== Phosphoproteome of mouse embryonic stem cells 4 hours after 1 Gy X-rays ==

Mouse IB10 embryonic stem cells received 1 Gy of X-rays and were lysed 4 hours later. Irradiated and unirradiated cells were distinguished by SILAC labelling and combined before phosphopeptide enrichment, so each site is compared directly with unirradiated cells. ATM, activated by DNA double-strand breaks, stabilises p53, partly by modifying p53 and its ubiquitin ligase MDM2.

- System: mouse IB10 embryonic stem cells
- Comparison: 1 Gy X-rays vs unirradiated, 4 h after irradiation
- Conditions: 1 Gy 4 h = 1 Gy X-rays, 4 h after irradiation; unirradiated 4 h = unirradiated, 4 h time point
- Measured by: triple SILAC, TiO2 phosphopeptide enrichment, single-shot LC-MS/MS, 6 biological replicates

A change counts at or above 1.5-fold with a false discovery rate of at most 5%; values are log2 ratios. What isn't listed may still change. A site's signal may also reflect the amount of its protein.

Of 7582 phosphorylation sites tested, 106 were higher and 75 lower in “1 Gy 4 h” than in “unirradiated 4 h”.

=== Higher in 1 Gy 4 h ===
gene	site	accession	name	log2 fold change
Prosc	S244	UID4383	Proline synthase co-transcribed bacterial homolog protein	+6.1
Arhgef11	T673	UID200843		+2.8
Trmt5	T487	UID69301	tRNA (guanine(37)-N1)-methyltransferase	+2.7
Wtap	S256	UID22959	Pre-mRNA-splicing regulator WTAP	+2.5
Arl6ip4	S140	UID11945	ADP-ribosylation factor-like protein 6-interacting protein 4	+2.2
Atm	S1987	UID12407	Serine-protein kinase ATM	+1.6
Lcor	S37	UID107242	Ligand-dependent corepressor	+1.5
Lcor	S42	UID107243	Ligand-dependent corepressor	+1.5
Mdm2	S114	UID38139	E3 ubiquitin-protein ligase Mdm2	+1.4
Rhbdf2	S357	UID121538	Inactive rhomboid protein 2	+1.3
Brca1	S1137	UID86364	Breast cancer type 1 susceptibility protein homolog	+1.3
Mdm2	S134	UID38140	E3 ubiquitin-protein ligase Mdm2	+1.3
Rhbdf2	S360	UID121540	Inactive rhomboid protein 2	+1.3
Bora	S372	UID86284	Protein aurora borealis	+1.3
Pdzd4	S278	UID44606	PDZ domain-containing protein 4	+1.3
Brca1	S1422	UID15641	Breast cancer type 1 susceptibility protein homolog	+1.2
Trp53bp1	S83	UID78395	Tumor suppressor p53-binding protein 1	+1.2
Mcm3	S738	UID38012	DNA replication licensing factor MCM3	+1.2
Slc12a4	S975	UID100056	Solute carrier family 12 member 4	+1.2
Epha2	S898	UID98364	Ephrin type-A receptor 2	+1.1
Palb2	S462	UID114671	Partner and localizer of BRCA2	+1.1
Palb2	S467	UID114672	Partner and localizer of BRCA2	+1.1
Taf1	S1663	UID192157	Transcription initiation factor TFIID subunit 1	+1.0
Ensa	S2	UID27492	Alpha-endosulfine	+1.0
Tut1	S744	UID53534	Speckle targeted PIP5K1A-regulated poly(A) polymerase	+1.0
Dtl	S694	UID93400	Denticleless protein homolog	+1.0
Dtl	T701	UID132643	Denticleless protein homolog	+1.0
Trp53	S309	UID34677	Cellular tumor antigen p53	+1.0
Nacc1	S478	UID110064	Nucleus accumbens-associated protein 1	+1.0
Hmga1	S44	UID34161	High mobility group protein HMG-I/HMG-Y	+1.0
Pml	S609	UID45569	Protein PML	+1.0
Rad18	S99	UID126868	E3 ubiquitin-protein ligase RAD18	+0.9
Rad18	S103	UID126869	E3 ubiquitin-protein ligase RAD18	+0.9
Smarcad1	S79	UID2457	SWI/SNF-related matrix-associated actin-dependent regulator of chromatin subfamily A containing DEAD/H box 1	+0.9
Nasp	S209	UID13367	Nuclear autoantigenic sperm protein	+0.9
Bod1l	S1685	UID15472		+0.9
Ctnnd1	T863	UID131980	Catenin delta-1	+0.9
Dnmt3b	T53	UID132559	DNA (cytosine-5)-methyltransferase 3B	+0.9
Tmpo	S66	UID119128	Lamina-associated polypeptide 2, isoforms beta/delta/epsilon/gamma	+0.9
Tmpo	S67	UID119129	Lamina-associated polypeptide 2, isoforms beta/delta/epsilon/gamma	+0.9
Nacc1	S481	UID110065	Nucleus accumbens-associated protein 1	+0.9
Trp53bp1	S716	UID78379	Tumor suppressor p53-binding protein 1	+0.9
Trp53bp1	S719	UID78380	Tumor suppressor p53-binding protein 1	+0.9
Msh6	S60	UID109535	DNA mismatch repair protein Msh6	+0.9
Mdc1	S176	UID96851	Mediator of DNA damage checkpoint protein 1	+0.9
Brd2	S333	UID15710	Bromodomain-containing protein 2	+0.9
Srrm2	S1355	UID51908	Serine/arginine repetitive matrix protein 2	+0.9
Cdc20	T70	UID60684	Cell division cycle protein 20 homolog	+0.9
Trp53bp1	S763	UID7644	Tumor suppressor p53-binding protein 1	+0.8
Slc2a3	S482	UID42478	Solute carrier family 2, facilitated glucose transporter member 3	+0.8
Hnrnpa1	S6	UID34287	Heterogeneous nuclear ribonucleoprotein A1	+0.8
Fbxo5	S108	UID100937	F-box only protein 5	+0.8
Foxd3	T121	UID58601	Forkhead box protein D3	+0.8
Nelfe	S51	UID39915	Negative elongation factor E	+0.8
Raph1	S218	UID99006		+0.8
Pola2	S152	UID113209	DNA polymerase alpha subunit B	+0.8
Slc9a3r1	T288	UID137604	Na(+)/H(+) exchange regulatory cofactor NHE-RF1	+0.8
Kif1b	S1008	UID106725	Kinesin-like protein KIF1B	+0.8
Hspa4	S817	UID34542	Heat shock 70 kDa protein 4	+0.8
Dnmt1	S142	UID92962	DNA (cytosine-5)-methyltransferase 1	+0.8
Raph1	S214	UID99004		+0.8
Slc38a1	S52	UID124055	Sodium-coupled neutral amino acid transporter 1	+0.8
Slc38a1	S56	UID124056	Sodium-coupled neutral amino acid transporter 1	+0.8
Tmem63b	S115	UID161980	CSC1-like protein 2	+0.8
Tmem63b	S111	UID161977	CSC1-like protein 2	+0.8
Trp53bp1	S1377	UID78402		+0.8
Pola2	S147	UID113206	DNA polymerase alpha subunit B	+0.7
Slx4	S1029	UID49538	Structure-specific endonuclease subunit SLX4	+0.7
Srrm2	S1209	UID122633	Serine/arginine repetitive matrix protein 2	+0.7
Ube4b	S103	UID55857	Ubiquitin conjugation factor E4 B	+0.7
Pola2	S126	UID42498	DNA polymerase alpha subunit B	+0.7
Kat7	S80	UID106390	Histone acetyltransferase KAT7	+0.7
Epha2	S902	UID98366	Ephrin type-A receptor 2	+0.7
Tmem131	S1512	UID112306	Transmembrane protein 131	+0.7
Mdc1	S733	UID26095	Mediator of DNA damage checkpoint protein 1	+0.7
Ptpn14	S314	UID46482	Tyrosine-protein phosphatase non-receptor type 14	+0.7
Rfc1	S250	UID73296	Replication factor C subunit 1	+0.7
Bptf	S1197	UID5576		+0.7
Rhbdf2	S293	UID192245	Inactive rhomboid protein 2	+0.7
Ctnnd1	T910	UID131973	Catenin delta-1	+0.7
Bnip3	S85	UID75248	BCL2/adenovirus E1B 19 kDa protein-interacting protein 3	+0.7
Map4k4	S891	UID1513	Mitogen-activated protein kinase kinase kinase kinase 4	+0.7
Dnmt3b	S399	UID22299	DNA (cytosine-5)-methyltransferase 3B	+0.7
Trp53bp1	S1373	UID78400		+0.7
Tpr	S2042	UID28664	Nucleoprotein TPR	+0.6
Bnip3	S88	UID75249	BCL2/adenovirus E1B 19 kDa protein-interacting protein 3	+0.6
Ppp6r3	S579	UID31920	Serine/threonine-protein phosphatase 6 regulatory subunit 3	+0.6
Sntb2	S373	UID48554	Beta-2-syntrophin	+0.6
Pus7	S40	UID14451		+0.6
Scrib	S1284	UID121347	Protein scribble homolog	+0.6
Nab2	S159	UID110015	NGFI-A-binding protein 2	+0.6
Nab2	S162	UID110016	NGFI-A-binding protein 2	+0.6
Exo1	S737	UID28150	Exonuclease 1	+0.6
Gnl2	S647	UID32681	Nucleolar GTP-binding protein 2	+0.6
Dnmt3b	S116	UID22301	DNA (cytosine-5)-methyltransferase 3B	+0.6
Eif4g1	S1204	UID23385	Eukaryotic translation initiation factor 4 gamma 1	+0.6
Ptma	S9	UID71434	Prothymosin alpha	+0.6
Cabin1	T2123	UID131134		+0.6
Dnmt3l	S63	UID93024	DNA (cytosine-5)-methyltransferase 3-like	+0.6
Spag7	S114	UID50337	Sperm-associated antigen 7	+0.6
Bend3	S486	UID15269	BEN domain-containing protein 3	+0.6
Utf1	S48	UID49342	Undifferentiated embryonic cell transcription factor 1	+0.6
Ptma	T8	UID127624	Prothymosin alpha	+0.6
Slc9a3r1	S286	UID114283	Na(+)/H(+) exchange regulatory cofactor NHE-RF1	+0.6
Kif18b	S677	UID35985	Kinesin-like protein KIF18B	+0.6
Vrk3	S59	UID124092	Inactive serine/threonine-protein kinase VRK3	+0.6

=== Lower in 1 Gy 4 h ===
gene name	residue	accession	name	log2 fold change
UID129751	T197	UID129751	Ashwin	-3.6
UID129752	T198	UID129752	Ashwin	-3.4
Araf	S186	UID11096	Serine/threonine-protein kinase A-Raf	-2.9
Sipa1l1	S1564	UID52418	Signal-induced proliferation-associated 1-like protein 1	-2.7
Zc3h11a	S132	UID49502	Zinc finger CCCH domain-containing protein 11A	-2.6
Arhgap32	S587	UID82128	Rho GTPase-activating protein 32	-2.0
Sorbs1	S1209	UID26613	Sorbin and SH3 domain-containing protein 1	-1.9
Tpd52l2	S12	UID7776	Tumor protein D54	-1.8
Epha1	S911	UID98360	Ephrin type-A receptor 1	-1.7
Epha1	S907	UID98358	Ephrin type-A receptor 1	-1.6
Cep170	S1102	UID17925	Centrosomal protein of 170 kDa	-1.6
Mga	T1409	UID129304	MAX gene-associated protein	-1.5
Gapvd1	S742	UID102806	GTPase-activating protein and VPS9 domain-containing protein 1	-1.4
Fip1l1	T481	UID134434	Pre-mRNA 3'-end-processing factor FIP1	-1.4
Dbnl	S274	UID21202	Drebrin-like protein	-1.4
L3mbtl2	T66	UID135812	Lethal(3)malignant brain tumor-like protein 2	-1.4
Mis18bp1	S635	UID109245	Mis18-binding protein 1	-1.4
Gapvd1	S740	UID102805	GTPase-activating protein and VPS9 domain-containing protein 1	-1.3
Ndrg2	S328	UID110416	Protein NDRG2	-1.3
Mis18bp1	S638	UID109246	Mis18-binding protein 1	-1.2
Ndrg2	T330	UID136622	Protein NDRG2	-1.1
F2rl1	S377	UID28258	Proteinase-activated receptor 2	-1.0
Ndrg2	S332	UID110417	Protein NDRG2	-1.0
Arhgap12	S211	UID71979		-1.0
Ung	S57	UID40455	Uracil-DNA glycosylase	-1.0
Mis18bp1	S191	UID38527	Mis18-binding protein 1	-1.0
Ssfa2	S326	UID78022	Sperm-specific antigen 2 homolog	-1.0
Prpf6	S279	UID116972	Pre-mRNA-processing factor 6	-1.0
UID4356	S2	UID4356		-1.0
Kpna2	S54	UID5565	Importin subunit alpha-1	-0.9
Ndrg2	S350	UID110423	Protein NDRG2	-0.9
Farp1	S427	UID28901	FERM, RhoGEF and pleckstrin domain-containing protein 1	-0.9
Ndrg2	T348	UID136626	Protein NDRG2	-0.9
Larp1	S751	UID107175	La-related protein 1	-0.9
Klf10	S205	UID36157	Krueppel-like factor 10	-0.8
Pea15	S116	UID44614	Astrocytic phosphoprotein PEA-15	-0.8
Gm21818	S105	UID32532		-0.8
Hist1h1c	T147	UID64539	Histone H1.2	-0.8
Mical3	S1154	UID38380	Protein-methionine sulfoxide oxidase MICAL3	-0.8
Klf10	S248	UID36158	Krueppel-like factor 10	-0.8
Mapk6	S683	UID108364	Mitogen-activated protein kinase 6	-0.7
Tjp1	S912	UID14529		-0.7
Zbtb10	S537	UID25701		-0.7
Alpl	S110	UID10404	Alkaline phosphatase, tissue-nonspecific isozyme	-0.7
Mapk6	S687	UID108365	Mitogen-activated protein kinase 6	-0.7
Ubn2	S236	UID50801	Ubinuclein-2	-0.7
Spice1	S769	UID123306	Spindle and centriole-associated protein 1	-0.7
UID75070	S2	UID75070		-0.7
Rybp	S99	UID52775	RING1 and YY1-binding protein	-0.7
Ksr1	T256	UID135804	Kinase suppressor of Ras 1	-0.7
Atp13a1	S22	UID12454	Manganese-transporting ATPase 13A1	-0.7
Hist1h1c	S37	UID34085	Histone H1.2	-0.7
Ksr1	T260	UID135806	Kinase suppressor of Ras 1	-0.7
Spice1	S766	UID123305	Spindle and centriole-associated protein 1	-0.7
Hist1h1d	S2	UID104803	Histone H1.3	-0.7
Lrrc8c	S215	UID107670	Volume-regulated anion channel subunit LRRC8C	-0.7
Lrrc8c	S212	UID107669	Volume-regulated anion channel subunit LRRC8C	-0.7
Uhrf1bp1	S1098	UID84533		-0.7
Uhrf1bp1	S1095	UID84532		-0.7
Lrp1	S4521	UID73721	Prolow-density lipoprotein receptor-related protein 1	-0.6
Tom1	S208	UID112450	Target of Myb protein 1	-0.6
Gata4	S405	UID23884	Transcription factor GATA-4	-0.6
Tom1	T211	UID137112	Target of Myb protein 1	-0.6
Pex19	S35	UID44731	Peroxisomal biogenesis factor 19	-0.6
Bod1l	S262	UID15474		-0.6
Atat1	S292	UID12249	Alpha-tubulin N-acetyltransferase 1	-0.6
Tfap2c	S433	UID7128	Transcription factor AP-2 gamma	-0.6
Vps35	S7	UID55687	Vacuolar protein sorting-associated protein 35	-0.6
Add1	S586	UID9410	Alpha-adducin	-0.6
Eef2	T57	UID62929	Elongation factor 2	-0.6
Ibtk	S1019	UID105423	Inhibitor of Bruton tyrosine kinase	-0.6
Ibtk	T1017	UID135417	Inhibitor of Bruton tyrosine kinase	-0.6
Spata13	S226	UID95472		-0.6
Ankrd50	S1100	UID81450		-0.6
Ankrd50	S1101	UID81451		-0.6

ATM S1987 is still about threefold higher, together with sites on MDM2 (S114, S134), p53 (S309), BRCA1 and PALB2. This fits an ongoing p53 and homologous-recombination response at this time. A-Raf S186 and Ashwin T197/T198 are among the sites that drop most.